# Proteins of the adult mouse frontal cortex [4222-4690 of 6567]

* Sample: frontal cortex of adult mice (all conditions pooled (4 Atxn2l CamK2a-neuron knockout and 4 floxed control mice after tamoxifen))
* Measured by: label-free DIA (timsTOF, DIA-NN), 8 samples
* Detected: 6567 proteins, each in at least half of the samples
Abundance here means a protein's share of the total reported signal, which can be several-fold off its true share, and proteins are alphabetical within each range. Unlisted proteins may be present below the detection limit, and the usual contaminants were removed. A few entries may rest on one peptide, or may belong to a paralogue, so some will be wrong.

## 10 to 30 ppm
* AACS
* AASS
* ABCG4
* ABL1
* ACOT8
* ACSL5
* ADAL
* ADARB1
* ADAT2
* ADCK1
* AFAP1
* AGPAT4
* AKAP1
* AKTIP
* ALDH1A2
* ALDH3A2
* ALKBH5
* ALS2
* AMFR
* ANAPC1
* ANKHD1
* ANKRD13D
* ANKRD17
* ANKRD44
* ANO10
* AP4E1
* APIP
* APOD
* ARHGAP17
* ARHGAP20
* ARHGAP6
* ARHGEF26
* ARL14EP
* ARL2
* ARMH3
* ASH2L
* ATG2A
* ATG4C
* ATXN7L3B
* B3GAT3 from Parmotrema perforatum
* BAZ1B
* BCAT2
* BCL11A
* BGN
* BIN2
* BLOC1S1
* BRAP
* BRD3
* BRD4
* BZW2
* C17orf75
* C2orf69
* C2orf72
* CAPN7
* CBL
* CCDC149 (Coiled-coil domain containing 149) from Naja naja
* CCDC28A
* CCDC32
* CCDC51
* CCDC9
* CDK19
* CELF3
* CFAP20
* CFB
* CHD2
* CHD3
* CIAO3
* CLEC16A
* CLMN
* CNIH2
* CNOT7
* COASY
* COBL
* COG5
* COL18A1
* COMMD2
* COMMD4
* CORO2A
* CREB1
* CRH
* CRHBP
* CSAD
* CSMD2
* CSNK1G3
* CSTF1
* CSTF2T
* CTCF
* CWC27
* CWF19L1
* CYSTM1
* DAP3
* DAPK1
* DARS2
* DBR1
* DCAF6
* DCC
* DCUN1D5
* DCX
* DENND5A
* DHPS
* DHX38
* DIPK1B
* DOCK11
* DPF1
* DPF2
* DTD2
* DUS3L
* DVL3
* DZANK1
* EARS2
* EBAG9
* EBNA1BP2
* ECHS1
* ECSIT
* EEF1AKMT2
* EFNB3
* EHD2
* EIF2D
* EIF3K
* EIF4E2
* EIF4ENIF1
* EIF6
* ELP1
* EMB
* ENC1
* ENPP5
* EPHB6
* EPHX1
* EPHX2
* ERBB4
* ERBIN
* ETNPPL
* FADS1
* FAF2
* FAHD1
* Fam107b (Protein FAM107B isoform X1) from Dipodomys ordii
* Fam172a (F172A regulator) from Pygoscelis papua
* FAM184A (Family with sequence similarity 184 member Ab) from Gadus morhua
* FAR1
* FBXL15
* FBXL20
* FKBP15
* FKBP1B
* FLNC
* FLYWCH1
* FMOD
* FRMD4B
* FRMD5
* FUNDC1
* FUT9
* GABRA4
* GABRD
* GALNT17
* GAREM1
* GFOD1
* GID4
* GOLGA7B
* GOLT1B
* GPAA1
* GPC4
* GPT2
* GRIN3A
* GRK3
* GSG1L
* GTF2F1
* GTF2H1
* GTPBP4
* GUF1
* H1-10
* HAGHL
* HCN4
* HDAC8
* HDDC3
* HERC2
* HSD17B13
* HSPA14
* HSPB1
* ICA1L
* IFT46
* IGBP1
* IGSF11
* IKBKB
* INPP5J
* INTS13
* IREB2
* IRF2BP1
* IRF2BP2
* ITPR3
* JAG1
* JAGN1
* JCAD
* JPT2
* KCNC2
* KCNIP3
* KCNJ11
* KCNJ3
* KCNN3
* KCNT2
* KHDRBS2
* KIAA0930 (Uncharacterized protein KIAA0930 homolog isoform X3) from Ursus maritimus
* KLC4
* KYAT3
* LAMA5
* LAMB1
* LAMTOR5
* LIG3
* LIMA1
* LMCD1
* LMO3
* LPCAT4
* LRRC75A
* LRRFIP1
* LRRTM3
* LRTM2
* LUZP2
* MAGED2
* MAP3K12
* MAP3K13
* MAPK11
* MAPK8IP2
* MAPKAP1
* MAST3
* MAX
* MBD2
* MCFD2
* MDGA1
* MED15
* MED20
* MED29
* METTL26
* METTL3
* MGRN1
* MIB2
* MICOS13
* MIEN1
* MIOS
* MPC1
* MPP7
* MRE11
* MRI1
* MRPL11
* MRPL17
* MRPS31
* MRPS6
* MRPS7
* MRPS9
* MRTO4
* MSI1
* MTIF2
* MUL1
* MYL6B
* MYRIP
* NABP2
* NACAD
* NADK
* NCBP3
* NCOA1
* NECTIN1
* NECTIN3
* NENF
* NETO2
* NFIB
* NFIC
* NHSL1
* NIPSNAP3A
* NKAIN2
* NKAP
* NLK
* NOL4L
* NOLC1
* NOP2
* NOS1AP
* NOS3
* NPC1
* NPRL2
* NPTX2
* NRBF2
* NSMF
* NUBPL
* NUDCD1
* NUP188
* NUP43
* NXF1
* NXPH1
* OGFOD1
* OPRD1
* OTUD4
* OTULIN
* P4HTM
* PALMD
* PANX2
* PARN
* PARVB
* PAXBP1
* PCDH17
* PCDHGC3
* PCNP
* PDCD4
* PDE12
* PDRG1
* PELI1
* PEX19
* PGM5
* PHLDA3
* PIGB
* PIGG
* PLD2
* PMVK
* PPIE
* PPP1R3G
* PPP4R2
* PREX2
* PRICKLE1
* PRKD1
* PRRC1
* PSD2
* PSMD10
* PSPH
* PTPRE
* PTPRK
* PTPRM
* PTPRT
* PUS7
* PXN
* RAB9B
* RABL2B
* RALGPS1
* RARS2
* RASGRP1
* RBBP5
* RBCK1
* RETREG1
* REXO4
* RGMA
* RGS8
* RMC1
* RMND1
* RNF112
* RNF25
* RNF34
* RPAP3
* RPE
* RPSA
* RSPRY1
* RTN4RL2
* SARDH
* SBF2
* SCAF8
* SCFD2
* SCPEP1
* SEC14L3
* SEC24B
* SECISBP2L
* SERAC1
* SEZ6L2
* SHC2
* SIKE1
* SIN3A
* SIN3B
* SIPA1L2
* SKIC3
* SLC15A2
* SLC22A23
* SLC2A13
* SLC43A2
* SLC4A3
* SLC6A6
* SLC9A7
* SLC9A9
* SLITRK4
* SLITRK5
* SLTM
* SMARCB1
* SMG1
* SMG9
* SMPD4
* SNAPIN
* SNX14
* SNX17
* SOX5
* SPCS1
* SPEG
* SPIN1
* SPRED2
* SPTA1
* SQOR
* SREK1
* SRF
* SRXN1
* STAG2
* STAT5B
* STMN4
* SYMPK
* SYT11
* SYTL2
* TACO1
* TANC1
* TARS2
* TBCEL
* TBL1X
* TBL2
* TCF4
* TENM3
* TEX10
* TFCP2
* THSD7A
* TLE5
* TM9SF4
* TMEM132A (Transmembrane protein 132A) from Pseudonaja textilis
* tmem145 (Transmembrane protein 145 isoform X2) from Carassius auratus
* TMEM201 (Transmembrane protein 201 isoform X1) from Panthera pardus
* TMEM68
* TMF1
* TNFAIP1
* TOMM40
* TOMM40L
* TOR1A
* TPMT
* TPRKB
* TRAF7
* TRAK1
* TRIP4
* TRMT10C
* TRMT6
* TRMT61A
* TRMU
* TSPYL4
* TSPYL5
* TUB
* TUT7
* TXNL4A
* TYRO3
* UBA5
* UBE2J2
* UBE3B
* UBQLN1
* UBQLN4
* ULK1
* UNC119
* UNC13B
* USE1
* USP11
* USP12
* USP13
* USP20
* USP22
* USP35
* USP8
* UTP14A
* VEZT
* VSTM2B
* VSTM2L
* WAC
* WASHC5
* WDR12
* WDR17
* WDR33
* WDR70
* XAB2
* XKR4
* XRCC1
* XRN1
* ZBTB18
* ZMYM2
* ZMYND8
* ZNF143
* ZNF148
* ZNF385B (Zinc finger protein 385B isoform X9) from Pogona vitticeps
* ZNFX1